# Capn2, Calpain-2 catalytic subunit, Rattus norvegicus [Q07009]

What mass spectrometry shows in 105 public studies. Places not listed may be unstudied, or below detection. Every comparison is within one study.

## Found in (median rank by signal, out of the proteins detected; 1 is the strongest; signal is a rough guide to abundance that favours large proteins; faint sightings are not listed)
- PC12 cells: #210 of 3600 (3 studies, 200 to 420)
- trigeminal ganglion: #280 of 4800 (1 study)
- lung: #290 of 5100 (3 studies, 230 to 500)
- NR8383 cells: #260 of 3700 (2 studies, 180 to 340)
- cardiomyocyte-neuron co-culture: #220 of 2500 (1 study)
- NR8383 macrophages: #200 of 1300 (1 study)
- oligodendrocyte precursor cells: #320 of 3400 (1 study)
- cultured neuronal cells: #450 of 6300 (1 study)
- astrocytes: #300 of 2200 (2 studies, 180 to 410)
- cardiac fibroblasts: #350 of 2800 (1 study)
- spinal cord: #520 of 5500 (4 studies, 390 to 1000)
- bone marrow mesenchymal stromal cells: #640 of 7300 (1 study)
- RCS cells: #440 of 3400 (1 study)
- prostate: #510 of 3900 (1 study)
- cardiomyocytes: #520 of 3500 (4 studies, 390 to 1200)
- cerebellar white matter: #670 of 4900 (1 study)
- neurointermediate lobe of pituitary: #860 of 7400 (2 studies, 660 to 1100)
- C6 cells: #330 of 1100 (2 studies, 290 to 380)
- left atrium: #790 of 5600 (1 study)
- primitive heart tube: #910 of 7100 (1 study)
- neocortex: #620 of 3300 (1 study)
- medial amygdala: #730 of 4500 (1 study)
- cochlea: #490 of 2000 (1 study)
- right atrium: #830 of 5700 (1 study)
- colon: #470 of 1800 (1 study)
- glomerulus: #880 of 6200 (1 study)
- left ventricle: #850 of 5400 (1 study)
- frontal cortex: #890 of 5800 (2 studies, 820 to 960)
- submandibular gland: #820 of 4700 (1 study)
- biotube graft: #480 of 1600 (1 study)
- bronchoalveolar lavage fluid: #270 of 470 (1 study)
- lateral septum: #770 of 3800 (1 study)
- right ventricle: #710 of 3200 (2 studies, 610 to 800)
- hippocampus: #830 of 4200 (10 studies, middle half 540 to 1000)
- brain: #720 of 3000 (8 studies, middle half 630 to 790)
- heart left ventricle: #760 of 3300 (4 studies, 680 to 1000)
- spinal dorsal horn: #560 of 1700 (1 study)
- muscle: #530 of 1400 (1 study)
- heart primordium: #1200 of 7200 (1 study)
- blood: #560 of 1400 (1 study)
- cerebellum molecular layer: #1100 of 5100 (1 study)
- thymus: #980 of 3800 (1 study)
- skin: #440 of 780 (1 study)
- skeletal muscle: #830 of 2600 (2 studies, 630 to 1000)
- spleen: #850 of 2600 (1 study)
- INS-1 832/13 cells: #970 of 3200 (1 study)
- ovary: #840 of 2400 (1 study)
- heart: #810 of 2100 (13 studies, middle half 630 to 990)
- ependymal cells: #600 of 1100 (1 study)
- cerebral cortex: #1100 of 3900 (1 study)
- kidney tubules: #1400 of 5900 (1 study)
- cortical neurons: #1000 of 3300 (2 studies, 980 to 1100)
- nucleus accumbens: #1500 of 5900 (2 studies, 1300 to 1600)
- kidney: #1200 of 4000 (6 studies, 940 to 1500)
- heart ventricle: #910 of 2100 (1 study)
- INS-1 cells: #1500 of 5000 (1 study)
- medial prefrontal cortex: #1400 of 4500 (1 study)
- R28 cells: #1400 of 4200 (1 study)
- liver: #1500 of 3500 (10 studies, middle half 1300 to 1600)
- urine: #1100 of 1900 (1 study)
- Sertoli cells: #1800 of 4400 (1 study)
- INS-1E cells: #2200 of 6300 (2 studies, 1700 to 2800)
- atrial cardiomyocytes: #1900 of 4400 (1 study)
- testis: #2100 of 3000 (4 studies, 1900 to 3800)

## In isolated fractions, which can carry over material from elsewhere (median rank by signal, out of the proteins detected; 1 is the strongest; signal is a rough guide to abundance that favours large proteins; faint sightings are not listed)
- L6 myoblasts, membranes: #430 of 6200 (1 study)
- PC12 cells, culture medium: #280 of 1600 (2 studies, 240 to 320)
- cultured neurons, membranes: #520 of 2300 (1 study)
- cultured neuronal cells, culture medium: #660 of 2900 (1 study)
- frontal cortex, synaptosomes: #1100 of 6700 (1 study)
- hippocampus, synaptoneurosomes: #910 of 3800 (1 study)
- INS-1E cells, cytoplasm: #1600 of 6800 (1 study)

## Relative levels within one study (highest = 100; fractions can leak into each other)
- lung 100, skeletal muscle 30, brain 28, heart 19, down to testis 4
- lung 100, skeletal muscle 39, kidney 30, testis 6
- fractions of INS-1E cells: cytoplasm 100, whole 45, membranes 4, nucleus 3

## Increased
- neonatal rat ventricular myocytes in culture; Tbx18 transduction vs GFP transduction: 1.3× (n=5)

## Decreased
- colonic epithelial cells isolated from male Wistar Munich rats; bile acid diet (1% w/w, 10 days) vs control diet: 1.5× (n=5)

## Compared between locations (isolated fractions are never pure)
- Rattus norvegicus; brain vs liver: 3.1× higher (n=3)
- Rattus norvegicus; C6 glioma cells vs astrocytes: 2.4× lower (n=11)
- Rattus norvegicus INS-1E cells; cytoplasm vs total lysate: 1.7× higher (n=3)
- Rattus norvegicus INS-1E cells; membrane fraction vs total lysate: 15× lower (n=3)
- Rattus norvegicus INS-1E cells; nucleus vs total lysate: 13× lower (n=3)
- Rattus norvegicus; kidney vs lung: 5.6× lower (n=8, technical repeats)
- Rattus norvegicus; tubules vs glomeruli, after ex vivo perifusion: 2× lower (n=3)
- Rattus norvegicus; liver vs brain: 3.9× lower (n=8, technical repeats)
- Rattus norvegicus; lung vs kidney: 3.1× higher (n=4)
- Rattus norvegicus; skeletal muscle vs liver, both fresh frozen: 5.9× higher (n=4)
- Rattus norvegicus; testis vs kidney: 4.5× lower (n=4)